**TIMM44 (Mitochondrial import inner membrane translocase subunit TIM44), Chlorocebus sabaeus**

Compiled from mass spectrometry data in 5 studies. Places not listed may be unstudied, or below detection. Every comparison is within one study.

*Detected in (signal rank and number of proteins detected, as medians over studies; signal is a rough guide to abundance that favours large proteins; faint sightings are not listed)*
  Vero E6 cells | #290 of 5100 (2 studies, 150 to 430)
  Vero E6 cells (Chlorocebus sabaeus with Severe acute respiratory syndrome coronavirus 2) | #640 of 4300 (4 studies, 160 to 1300)
  COS-7 cells | #1100 of 7900 (1 study)